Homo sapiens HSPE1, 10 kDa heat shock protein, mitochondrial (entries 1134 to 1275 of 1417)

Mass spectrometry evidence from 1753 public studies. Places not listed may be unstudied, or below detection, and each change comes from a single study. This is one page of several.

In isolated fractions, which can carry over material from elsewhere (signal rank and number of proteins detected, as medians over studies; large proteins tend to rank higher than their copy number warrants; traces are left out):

- H1703 cells, culture medium — #280 of 1100 (1 study)
- NB-EBC1 cells, plasma membrane — #610 of 5000 (1 study)
- HEK293T cells, microsomes — #700 of 6400 (1 study)
- SH-SY5Y cells, plasma membrane — #600 of 4600 (1 study)
- engineered vascular tissue, ECM-enriched extract (guanidine) — #800 of 7800 (1 study)
- SH-SY5Y cells, cell surface — #440 of 2300 (1 study)
- HEK293T cells, culture medium — #360 of 1600 (1 study)
- SUP-B15 cells, cell surface — #450 of 2300 (1 study)
- HPDE cells, culture medium — #410 of 2000 (1 study)
- LoVo cells, extracellular vesicles — #430 of 2000 (1 study)
- REH cells, cell surface — #470 of 2300 (1 study)
- PANC-1 cells, culture medium — #530 of 2800 (1 study)
- iPSC-derived cardiomyocytes, culture medium — #400 of 1500 (1 study)
- virions (Human betaherpesvirus 5 with Homo sapiens) — #530 of 2800 (1 study)
- MDA-MB-468 cells, culture medium — #500 of 2400 (1 study)
- fibroblasts, nucleus — #840 of 6600 (1 study)
- fetal cortex cerebroids, cellular CHAPS-soluble fraction — #540 of 2700 (1 study)
- BJ fibroblasts, protein aggregates — #400 of 1500 (1 study)
- cerebrospinal fluid, bead-enriched fraction — #410 of 1500 (1 study)
- MEG-01 cells, secretome — #520 of 2300 (1 study)
- fibroblasts, nucleus (Homo sapiens with Murine respirovirus) — #880 of 6600 (1 study)
- EBV B lymphoblastoid cells, cell surface — #570 of 2700 (1 study)
- Kelly cells, plasma membrane — #640 of 3400 (1 study)
- skin, amyloid fibril extract — #480 of 1900 (1 study)
- IMR-5 cells, plasma membrane — #760 of 4500 (1 study)
- 3D bone model, culture medium — #540 of 2300 (1 study)
- JEG-3 cells, extracellular vesicles — #470 of 1600 (1 study)
- iPSC-derived astrocytes, extracellular vesicles (Homo sapiens with JC polyomavirus) — #710 of 3600 (1 study)
- mesenchymal stromal cells, extracellular vesicles — #550 of 2200 (1 study)
- BEL-1 cells, cell surface — #600 of 2300 (1 study)
- Ewing sarcoma xenograft tumors, plasma membrane (Homo sapiens with Mus musculus) — #550 of 1800 (1 study)
- Caco-2 cells, membranes — #680 of 2600 (1 study)
- retinal pigment epithelium, mitochondria-enriched fraction — #880 of 4100 (1 study)
- HEK293F cells, nucleus — #1000 of 5100 (1 study)
- HIPEC cells, extracellular vesicles — #670 of 2200 (1 study)
- iPSC-derived astrocytes, extracellular vesicles — #870 of 3600 (1 study)
- NGP cells, plasma membrane — #1200 of 5500 (1 study)
- H1299 cells, nuclear inclusions — #900 of 3300 (1 study)
- naive pluripotent stem cells, chromatin — #1300 of 5600 (1 study)
- Huh7 cells, cytoplasm — #1300 of 5700 (1 study)
- K562 cells, lysosomal insoluble fraction — #1000 of 3600 (1 study)
- LNCaP cells, extracellular vesicles — #1100 of 3800 (1 study)
- RPE1 cells, chromatin — #1300 of 4600 (1 study)

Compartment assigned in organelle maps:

- mitochondrion — U2OS cells, NCI-H2009 cells, NCI-H727 cells, Flp-In 293 cells, MRC-5 cells, fibroblasts, HFFF2 cells, liver, HEK293 cells, SGBS adipocytes, THP-1 cells, iNeurons, iPSC-CMs, CFBE41o- cells, A549 cells

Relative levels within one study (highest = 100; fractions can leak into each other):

- HCC1937 cells 100, HCC1569 cells 84, SK-BR-3 cells 64, MCF7 cells 61, down to BT-549 cells 49
- HCC1937 cells 100, HCC1599 cells 58, HCC2157 cells 45, SUM185PE cells 44, down to BT-549 cells 34
- hepatocytes 100, Kupffer cells 34, hepatic stellate cells 19, liver sinusoidal endothelial cells 15
- induced pluripotent stem cells 100, embryoid bodies 82, foreskin fibroblasts 54
- RKO cells 100, induced pluripotent stem cells 49, HT-29 cells 47
- embryonic stem cells 100, embryoid bodies 73, foreskin fibroblasts 44
- embryonic stem cells 100, embryoid bodies 67, foreskin fibroblasts 44
- BV-173 cells cell surface 100, TOM-1 cells cell surface 43, SEM cells cell surface 38, RS4;11 cells cell surface 33, down to KOPN-8 cells cell surface 3
- HL-60 cells 100, NB4 cells 94, PLB-985 cells 80, SIG-M5 cells 73, down to Mono-Mac-6 cells 40
- Caco-2 cells membranes 100, SK-BR-3 cells membranes 31, PNT2 cells membranes 20
- NUGC cells 100, MKN cells 55, HFE cells 25
- induced pluripotent stem cells 100, HUVEC 56, iPSC-derived endothelial cells 37
- fractions of trophectoderm stem cells: nanovesicles 100, whole 50, extracellular vesicles 27
- HCT116 cells 100, U2OS cells 90, HEK293T cells 70, RPE1 cells 53
- HepG2 cells 100, Huh7 cells 72, Hep3B cells 71, SNU-387 cells 64, down to HLF cells 35
- Panc 10.05 cells 100, AsPC-1 cells 50, HPAC cells 33, SW1990 cells 33, down to MIA PaCa-2 cells 24
- HepG2 cells 100, Huh7 cells 72, Hep3B cells 72, PH5CH-LTm cells 66, down to HLF cells 35
- PANC-1 cells 100, PANC-1 and stellate cell co-culture 89, pancreatic stellate cells 45
- PANC-1 cells 100, PANC-1 and stellate cell co-culture 94, pancreatic stellate cells 36
- OVSAHO cells 100, KURAMOCHI cells 94, ES-2 cells 83, IGROV1 cells 71, down to JHOC-5 cells 39
- bone marrow reticulocytes 100, reticulocytes 3
- gastric tumor tissue 100, gastric tumor tissue immune cells 55, gastric tumor stroma 26
- fractions of neural stem cells: cytosol 100, whole 76, nucleus 25
- MCF-12F cells mitochondria 100, MDA-MB-231 cells mitochondria 36, T47D cells mitochondria 21
- MCF10A cells 100, BT-549 cells 32, MDA-MB-231 cells 31
- fractions of HEK293T cells: whole 100, microsomes 20, REEP5-positive ER membrane vesicles 15
- fractions of HEK293T cells: whole 100, microsomes 25, SEC61b-positive ER membrane vesicles 22
- fractions of MDA-MB-231 cells: motile vesicles 100, blebbisomes 46, large extracellular vesicles 25, small extracellular vesicles 1

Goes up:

- human A375 melanoma cells; gemcitabine (20 nM, 24 h) vs untreated: 1.8x (n=3)
- human A673 Ewing sarcoma cells; 3D culture vs 2D adherent culture, control shGFP cells: 1.6x (n=3)
- adrenal gland tissue from children; adrenocortical tumour vs normal adrenal tissue: 2.2x (n=32)
- primary human brain astrocytes cultured from healthy cortical tissue; SARS-CoV-2 infection vs mock: 2.2x (n=3)
- primary human brain astrocytes cultured from healthy cortical tissue; HIV-1 and SARS-CoV-2 co-infection vs mock: 2.4x (n=3)
- primary B cells isolated from human peripheral blood and cultured; EBV infection (4 days) vs uninfected: 1.4x (n=3)
- primary B cells isolated from human peripheral blood and cultured; EBV infection (7 days) vs uninfected: 1.3x (n=3)
- chromatin fraction of human BLaER1 cells; 24 h after induction vs uninduced, both DMSO vehicle: 1.8x (n=3)
- sorted CD14++CD16- classical blood monocytes of adults; ARDS vs healthy control: 4x (n=4)
- human bone marrow-derived mesenchymal stromal cells expanded in culture; adipogenic differentiation (14 days) vs undifferentiated: 1.7x (n=5)
- human bone marrow reticulocytes vs human circulating reticulocytes isolated from peripheral blood; bone marrow (immature) reticulocytes vs circulating reticulocytes: 29x (n=4)
- surgically resected breast tissue from patients with triple-negative breast cancer; triple-negative breast tumor vs matched adjacent non-tumor tissue: 1.6x (n=9)
- formalin-fixed paraffin-embedded tissue from colorectal cancer patients; primary colorectal cancer tumour vs normal colon tissue: 1.8x (n=16)
- colorectal cancer patient-derived organoid cells expanded in culture; interferon gamma (600 ng/ml, 48 h) vs DMSO vehicle control: 1.8x (n=3)
- colorectal adenocarcinoma tissue of colorectal cancer patients vs colonic mucosa of colorectal cancer patients; colorectal adenocarcinoma vs matched benign colonic mucosa: 1.6x (n=15)
- cultured human cells; STM METTL3 inhibitor vs DMSO: 1.3x (n=4)
- normal human dermal fibroblasts cultured in vitro; conversion into adipocyte-like cells vs non-converted fibroblasts: 1.7x (n=6)
- human neocortex-derived neuroepithelial stem cell cultures; 30 days of differentiation vs undifferentiated stem cells: 2.4x (n=3)
- human neocortex-derived neuroepithelial stem cell cultures; 60 days of differentiation vs undifferentiated stem cells: 3.3x (n=3)
- human neocortex-derived neuroepithelial stem cell cultures; 90 days of differentiation vs undifferentiated stem cells: 3x (n=3)
- human neocortex-derived neuroepithelial stem cell cultures; 120 days of differentiation vs undifferentiated stem cells: 3.2x (n=2)
- adipocytes differentiated in culture from stromal vascular fraction cells of human subcutaneous adipose tissue; rosiglitazone vs solvent control: 2.7x (n=7)
- conditioned medium of human DiFi colorectal cancer cells; 3D bioreactor vs 2D plate culture, supermeres: 3x (n=3)
- esophageal epithelial biopsies from adults; eosinophilic esophagitis vs healthy control: 2.5x (n=10)
- laser-microdissected epithelial cells from human fallopian tube lesions and high-grade serous carcinoma; STIL vs FOXJ1-negative epithelium: 1.8x (n=8)
- laser-microdissected epithelial cells from human fallopian tube lesions and high-grade serous carcinoma; p53 signature vs FOXJ1-negative epithelium: 1.9x (n=5)
- laser-microdissected epithelial cells from human fallopian tube lesions and high-grade serous carcinoma; invasive carcinoma vs FOXJ1-negative epithelium: 2x (n=6)
- human HFF-1 foreskin fibroblasts; HCMV infection (72 h) vs mock, in wild-type cells: 1.6x (n=4)
- human HFF-1 foreskin fibroblasts; HCMV infection (72 h) vs mock, in ZAP knockout cells: 1.9x (n=4)
- human HT-1080 fibrosarcoma cells; RSL3 vs vehicle (DMSO): 1.5x (n=3)
- human Huh7 hepatoma cells; MERS-CoV infection (24 h) vs mock: 1.5x (n=3)
- human imBMEP-A immortalized bone marrow erythroid progenitor cells; day 7 vs day 0 of differentiation: 2.1x (n=8)
- NP-40-insoluble fraction of human IMR90 lung fibroblasts; replicative senescent vs proliferative, both ATP-supplemented: 1.6x (n=4)
- proliferative early-passage human IMR90 lung fibroblasts; Inflachromene (5 days) vs untreated: 1.5x (n=3)
- proliferative early-passage human IMR90 lung fibroblasts; DMAG-17 (3 days) vs untreated: 2x (n=3)
- human induced pluripotent stem cells 201B7 vs human dermal fibroblasts HDF1388 in culture; iPSC 201B7 vs parental dermal fibroblasts: 2.5x (n=3)
- small extracellular vesicles from the supernatant of human iPSC-derived astrocytes; JC polyomavirus infection (day 21) vs mock infection: 1.9x (n=4)
- small extracellular vesicles from the supernatant of human iPSC-derived astrocytes; JC polyomavirus infection (day 28) vs mock infection: 1.9x (n=4)
- human KOLF2.1J iPSCs differentiated into neurons in culture; day 10 of neuronal differentiation vs undifferentiated iPSCs: 1.6x (n=5)
- human KOLF2.1J iPSCs differentiated into neurons in culture; day 14 of neuronal differentiation vs undifferentiated iPSCs: 1.7x (n=5)
- human Ff-I01 iPSCs differentiated into hepatocyte-like cells in 2D culture; day 13 of differentiation vs day 0 iPSCs: 1.3x (n=3)
- human Ff-I01 iPSCs differentiated into hepatocyte-like cells in 2D culture; day 17 of differentiation vs day 0 iPSCs: 2.9x (n=2)
- human Ff-I01 iPSCs differentiated into hepatocyte-like cells in 2D culture; day 21 of differentiation vs day 0 iPSCs: 2x (n=3)
- human K562 chronic myeloid leukemia cells and their imatinib-resistant derivative ImR; imatinib-resistant ImR vs parental K562, both drug-free: 1.3x (n=4)
- iPSC-derived kidney organoids at day 25 of differentiation; hypoxia (1% O2, 48 h) then 5-day normoxic recovery vs normoxia at day 25: 1.6x (n=4)
- RNA-crosslinked protein interphase (OOPS) from human KU812 cells; RUNX1 depletion vs control: 1.5x (n=3)
- human LNCaP prostate cancer cells vs human RWPE-1 benign prostate epithelial cells; LNCaP prostate cancer cells vs benign RWPE-1 cells, both in MEM: 1.9x (n=3)
- monocyte-derived myeloid cells from healthy human blood donors vs monocytes from healthy human blood donors; M1 macrophages vs monocytes: 2x (n=3)
- monocyte-derived myeloid cells from healthy human blood donors vs monocytes from healthy human blood donors; M2 macrophages vs monocytes: 2.1x (n=3)
- human MCF7 breast cancer cells; tamoxifen-resistant (TAMR) vs parental, both serum-starved and unstimulated: 1.8x (n=3)
- human MCF7 breast cancer cells; tamoxifen-resistant (TAMR) cells with 4-hydroxytamoxifen vs parental cells in normal medium: 1.6x (n=3)
- serum-free culture medium of human MDA-MB-231 breast cancer cells; palbociclib (7 days) vs DMSO: 2x (n=3)
- human MDA-MB-231 triple-negative breast cancer cells; radioresistant vs parental (radiosensitive): 2x (n=3)
- WHO grade I meningioma tumour tissue from patients; formalin-fixed paraffin-embedded vs fresh frozen preservation: 21x (n=8)
- meningioma tumor tissue from patients; grade 2 vs grade 1 meningioma: 3.4x (n=5)
- human MM.1S multiple myeloma cells; E14 (1 µM, 18 h) vs DMSO: 2.2x (n=4)
- human MOLM-14 acute myeloid leukemia cells; 100 nM crenolanib vs DMSO control: 1.3x (n=3)
- primary human myotubes differentiated in culture from skeletal muscle myoblasts in serum-free medium; IGF1 supplementation vs none, day 5 of differentiation: 1.8x (n=4)
- human NB1 neuroblastoma cells; ALKAL2 with lorlatinib vs ALKAL2 alone, 24 h: 1.3x (n=2)
- formalin-fixed paraffin-embedded pancreas tissue from people; pancreatic ductal adenocarcinoma vs normal: 1.5x (n=9)
- human pancreatic ductal adenocarcinoma cells; sotorasib (5 days) vs DMSO: 2x (n=3)
- pancreatic cells differentiated in vitro from human embryonic stem cell line HUES8; day 59 duct-like organoids vs day 13 pancreatic progenitors: 1.5x (n=3)
- human PaTu-8988T pancreatic cancer cells; 5 uM brequinar (24 h) vs DMSO: 1.4x (n=3)
- human PC3 cells; compound T (48 h) vs DMSO: 1.9x (n=3)
- prostate tissue from men after radical prostatectomy; prostate cancer (all five grades pooled) vs benign prostatic hyperplasia: 2.9x (n=5)
- laser-microdissected cells from formalin-fixed prostate tissue of a patient with signet ring cell carcinoma; signet ring carcinoma cells vs non-cancerous epithelial cells: 2x (n=3)
- proteinase K-resistant amyloid-enriched pellet from human RT4 bladder cancer cells; formic acid vs water resuspension of the pellet: 12x (n=3)
- saliva of adult women; Sjögren's disease vs healthy controls: 2.3x (n=19)
- in vitro differentiated human SGBS adipocytes; 10 µM TBBPS vs DMSO (4 days): 2x (n=4)
- in vitro differentiated human SGBS adipocytes; 10 µM TCBPS vs DMSO (4 days): 2.2x (n=4)